## Sash3, SAM and SH3 domain-containing protein 3, Mus musculus

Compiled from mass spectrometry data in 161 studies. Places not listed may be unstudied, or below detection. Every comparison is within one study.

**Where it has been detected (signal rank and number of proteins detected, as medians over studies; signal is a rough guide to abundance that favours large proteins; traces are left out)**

bone marrow inflammatory monocytes; #230 of 6700 (1 study)
mast cells; #520 of 6600 (1 study)
γδT17 cells; #500 of 6100 (1 study)
thymus; #700 of 7800 (3 studies, 480 to 990)
activated T cells; #410 of 2300 (1 study)
Th2 cells; #820 of 7200 (2 studies, 640 to 1000)
Hoxb8-derived neutrophils; #660 of 3900 (1 study)
blood myeloid cells; #820 of 6000 (1 study)
cytotoxic T cells; #860 of 6600 (5 studies, 740 to 880)
activated CD4+ T cells; #770 of 4600 (2 studies, 760 to 770)
activated splenocytes; #870 of 5000 (1 study)
marginal zone B cells; #890 of 4900 (1 study)
activated B cells; #1100 of 7800 (2 studies)
splenic marginal zone B cells; #890 of 4900 (1 study)
blood progenitor cells; #1200 of 8300 (1 study)
CD8+ T cells; #1000 of 6500 (15 studies, middle half 900 to 1100)
spleen B cells; #1000 of 5900 (2 studies, 790 to 1200)
B cells; #1000 of 6000 (3 studies, 960 to 2900)
bone marrow neutrophils; #910 of 4000 (3 studies, 520 to 1200)
femur; #1100 of 6200 (1 study)
natural killer cells; #980 of 4600 (2 studies, 770 to 1200)
lineage-negative bone marrow cells; #940 of 4000 (1 study)
AML cells; #1100 of 5600 (1 study)
CD4+ T cells; #1300 of 6600 (8 studies, middle half 620 to 1800)
pre-B cells; #850 of 3000 (2 studies, 550 to 1200)
pelvis; #1200 of 6100 (1 study)
forearm bone; #1300 of 6400 (1 study)
bone marrow pro/pre-B cells; #1000 of 4200 (1 study)
cultured microglia; #1400 of 7000 (1 study)
BV-2 cells; #1300 of 6000 (3 studies, 1200 to 2600)
Hoxb8 progenitor cells; #1100 of 4800 (1 study)
fetal liver HSPCs; #1000 of 3800 (1 study)
BMA3.1A7 cells; #1300 of 5500 (1 study)
bone marrow; #1400 of 6200 (3 studies, 1100 to 2600)
peritoneal macrophages; #1500 of 6800 (1 study)
preMegE bone marrow progenitors; #1200 of 4200 (1 study)
spleen; #1400 of 6300 (12 studies, middle half 1100 to 2000)
peritoneal exudate cells; #1300 of 4700 (1 study)
hematopoietic progenitor cells; #1500 of 6600 (1 study)
Hoxb8-derived macrophages; #1400 of 5100 (2 studies, 890 to 1800)
bone marrow monocytes; #1300 of 4100 (1 study)
synovial fluid cells; #1100 of 3100 (1 study)
LSK hematopoietic stem and progenitor cells; #780 of 1500 (1 study)
lung neutrophils; #1300 of 4000 (2 studies, 580 to 2100)
T-cell blasts; #1400 of 4100 (1 study)
spleen T cells; #1200 of 3300 (1 study)
preCFU-E bone marrow progenitors; #1500 of 4400 (1 study)
naive CD8+ T cells; #1500 of 4700 (2 studies, 880 to 2200)
naive CD4+ T cells; #1400 of 3800 (3 studies, 1400 to 2800)
alveolar macrophages; #1500 of 4000 (1 study)
lymph node T cells; #1900 of 7000 (1 study)
bone marrow-derived dendritic cells; #1400 of 3200 (1 study)
T cells; #1900 of 6100 (3 studies, 550 to 2100)
microglia; #1900 of 6100 (8 studies, middle half 1600 to 2900)
Ba/F3 cells; #1700 of 4900 (3 studies, 1700 to 2000)
splenic CD4+ T cells; #1000 of 1700 (1 study)
bone marrow-derived macrophages; #2000 of 6200 (7 studies, 1000 to 3800)
liver-recruited macrophages; #1700 of 4600 (1 study)
immortalized bone marrow-derived macrophages; #1700 of 4400 (5 studies, 1500 to 2700)
induced regulatory T cells; #1700 of 3800 (1 study)
splenic red pulp macrophages; #2200 of 6400 (1 study)
leukemia stem cells; #2200 of 6100 (2 studies, 1700 to 2700)
dorsal root ganglion macrophages; #1200 of 1900 (1 study)
blood basophils; #1800 of 3700 (1 study)
IMG microglial cells; #2600 of 7700 (2 studies, 1900 to 3200)
preosteoclasts; #2200 of 5600 (1 study)
RAW264.7 cells; #1600 of 2800 (1 study)
Hoxb8-FL cells; #1600 of 2600 (1 study)
hematopoietic stem cells; #2300 of 5100 (2 studies, 940 to 3600)
spinal cord macrophages; #3000 of 8400 (1 study)
gonadal white adipocytes; #2900 of 7600 (1 study)
calvaria; #2200 of 4600 (1 study)
Th17 cells; #2200 of 4600 (2 studies, 610 to 3900)
peritoneal mast cells; #2300 of 4700 (1 study)
MutuDC cells; #2600 of 5200 (1 study)
lung; #3400 of 6300 (7 studies, 1800 to 4800)
subcutaneous white adipose tissue; #3600 of 6900 (2 studies, 3500 to 3700)
cortical GFP-negative cells; #3100 of 4700 (1 study)
immortalized macrophages; #3400 of 4900 (1 study)
liver; #4400 of 6600 (5 studies, 2800 to 6200)
intestine; #5000 of 7800 (2 studies, 4800 to 5100)
neuroblastoma tumor; #5100 of 8200 (2 studies, 4400 to 5800)
forebrain; #5100 of 7600 (1 study)

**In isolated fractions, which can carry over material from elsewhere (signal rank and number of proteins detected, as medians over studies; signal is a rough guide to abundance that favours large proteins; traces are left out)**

bone marrow, cytoplasm; #560 of 7300 (1 study)
bone marrow neutrophils, neutrophil extracellular traps; #590 of 4600 (1 study)
bone marrow neutrophils, neutrophil extracellular traps (Mus musculus with SFTS virus); #730 of 4200 (1 study)
induced regulatory T cells, cell surface; #600 of 2400 (1 study)
bone marrow, membranes; #2200 of 8500 (1 study)

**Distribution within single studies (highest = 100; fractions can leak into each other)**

thymus 100, spleen 54, lung 12
bone marrow 100, spleen 58, subcutaneous white adipose tissue 20, lung 19

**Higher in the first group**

anti-CD40 (40 h) vs naive — B cells purified from lymph nodes of adult C57BL/6 mice — 1.8-fold (n=3)
4 weeks high-fat diet then 4 weeks chow vs 8 weeks regular chow — epididymal visceral white adipose tissue of mice — 4.8-fold (n=5)
medium from Atg7 knockout adipocytes vs medium from wild type adipocytes, both on high-fat diet — medium conditioned for 24 h by gonadal white adipose tissue adipocytes from high-fat-diet-fed mice — 1.7-fold (n=4)
day 4 neutrophils vs day 0 progenitors, control cells — neutrophils differentiated from mouse Hoxb8 cells for 4 days vs mouse Hoxb8 cell-derived progenitors, before differentiation — 2.2-fold (n=3)
liver-specific Uox knockout vs control — kidney of mice with hepatocyte-specific Uox deletion and control mice — 3.2-fold (n=6)
CDAHFD vs regular chow — liver of mice — 2.5-fold (n=6)
hepatocyte Tsc1 knockout with RagA GTP vs wild type — livers of adult female mice after 24 h fasting — 1.4-fold (n=4)
hepatocyte-specific Atg7 knockout vs control — cytoplasmic fraction of livers from 3-month-old C57BL/6 mice — 4.6-fold
IL-4 vs untreated — cultured primary mouse mast cells — 1.5-fold (n=4)
IgE and IL-4 vs untreated — cultured primary mouse mast cells — 1.6-fold (n=4)
IL-4 and IL-33 vs untreated — cultured primary mouse mast cells — 1.6-fold (n=4)
IgE, IL-4 and IL-33 vs untreated — cultured primary mouse mast cells — 1.6-fold (n=4)
cerulein-induced acute pancreatitis vs sham — pancreas of mice — 2.7-fold (n=6)
Pkp2 conditional knockout vs control — right ventricle of mice — 1.8-fold (n=5)
imiquimod with vehicle gel vs vehicle gel only — back skin of adult mice — 2.6-fold (n=6)
4 weeks vs 1 week of age — spleen of C57BL/6J mice — 2.5-fold (n=10)

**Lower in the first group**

anti-IgM + anti-CD40 + IL-4 (40 h) vs naive — B cells purified from lymph nodes of adult C57BL/6 mice — 1.5-fold (n=3)
CD3/CD28 activation for 24 h vs non-stimulated, empty vector — primary CD4+ T cells from mice transduced with an empty vector — 2.5-fold (n=4)
CD3/CD28 activation for 48 h vs non-stimulated, empty vector — primary CD4+ T cells from mice transduced with an empty vector — 2.6-fold (n=4)
LPS (24 h) vs untreated, in Kdm5b knockout cells — immortalized adult-derived mouse microglial (IMG) cells — 1.6-fold (n=3)
LPS (24 h) vs untreated — immortalized mouse macrophages (wild type) — 2.1-fold (n=3)
LPS (24 h) vs untreated, in MARCKS knockout cells — immortalized mouse macrophages with CRISPR MARCKS knockout — 3.1-fold (n=3)
old (24 months) vs young (3 months) — whole lung of C57BL/6 mice — quantified only in young (n=4)
APP NL-G-F knock-in vs wild type, 12 months old — CD11b-positive microglia isolated from cerebrum of mice — 1.8-fold (n=3)
24 h 2D culture of primary hepatocytes vs whole liver — primary hepatocytes isolated from liver of adult male C57BL/6NTac mice and 2D-cultured vs liver of adult male C57BL/6NTac mice — quantified only in Liver (n=8)
cold (5 °C) vs thermoneutral (30 °C), 3 weeks — subcutaneous white adipose tissue of male C57BL/6J mice — 1.7-fold (n=5)
Stat3 S727 mutant vs wild type — in vitro differentiated Th17 T cells from mouse — 1.6-fold (n=4)

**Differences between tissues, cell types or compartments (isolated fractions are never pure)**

lung vs kidney — Mus musculus — quantified only in lung (n=3)
sorted mast cells vs total peritoneal exudate cells — Mus musculus — 2.4-fold lower (n=6)
TIS vs parental cell lysate — Mus musculus T-cell blasts — 1.7-fold higher (n=3)
exosomes vs parental cell lysate — Mus musculus T-cell blasts — 12-fold lower (n=3)
thymus vs spleen — Mus musculus — 1.6-fold higher (n=3)

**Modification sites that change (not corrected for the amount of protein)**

S140 phosphorylation (Q8K352): Ybx1 shRNA knockdown vs non-targeting shRNA — mouse Ba/F3 pro-B cells expressing JAK2 V617F — 2-fold lower (n=4)
S142 phosphorylation (Q8K352): ruxolitinib and EPO vs EPO alone, wild-type JAK2 — mouse Ba/F3 pro-B cells expressing JAK2 — 2.4-fold lower (n=4)
S142 phosphorylation (Q8K352): MEK inhibitor vs DMSO — mouse Ba/F3 pro-B cells expressing JAK2 V617F — 2.8-fold lower (n=4)
S142 phosphorylation (Q8K352): Ybx1 shRNA knockdown vs non-targeting shRNA — mouse Ba/F3 pro-B cells expressing JAK2 V617F — 1.6-fold lower (n=4)
S142 phosphorylation (Q8K352): quizartinib (1.5 h) vs untreated — mouse Ba/F3 cells expressing FLT3-ITD with the insertion in the juxtamembrane domain — 2.1-fold lower (n=4)
S153 phosphorylation (Q8K352): JAK2 V617F vs wild-type JAK2, both untreated — mouse Ba/F3 pro-B cells expressing JAK2 — quantified only in V617F untreated (n=4)
S320 phosphorylation (Q8K352): 72 h of epiblast-like cell induction vs untreated — mouse embryonic stem cells (E14TG2a) differentiated towards epiblast-like cells — quantified only in 0 min (n=4)
S38 phosphorylation (Q8K352): MEK inhibitor vs DMSO — mouse Ba/F3 pro-B cells expressing JAK2 V617F — 2.2-fold lower (n=4)
S42 phosphorylation (Q8K352): MEK inhibitor vs DMSO — mouse Ba/F3 pro-B cells expressing JAK2 V617F — 2.2-fold lower (n=4)
S42 phosphorylation (Q8K352): Ybx1 shRNA knockdown vs non-targeting shRNA — mouse Ba/F3 pro-B cells expressing JAK2 V617F — 5.9-fold higher (n=4)
S7 phosphorylation (Q8K352): pilocarpine-induced status epilepticus vs mock treatment, both 24 h after, diazepam given to both — hippocampus of adult male C57BL/6N mice — 1.4-fold higher (n=4)
T112 phosphorylation (Q8K352): JAK2 V617F vs wild-type JAK2, both untreated — mouse Ba/F3 pro-B cells expressing JAK2 — 5.4-fold higher (n=4)
T318 and/or S320 phosphorylation (Q8K352): EPO vs untreated, wild-type JAK2 — mouse Ba/F3 pro-B cells expressing JAK2 — 2-fold lower (n=4)
Y316 phosphorylation (Q8K352): JAK2 V617F vs wild-type JAK2, both untreated — mouse Ba/F3 pro-B cells expressing JAK2 — 2.2-fold higher (n=4)
Y316 phosphorylation (Q8K352): ruxolitinib and EPO vs EPO alone, wild-type JAK2 — mouse Ba/F3 pro-B cells expressing JAK2 — 1.6-fold higher (n=4)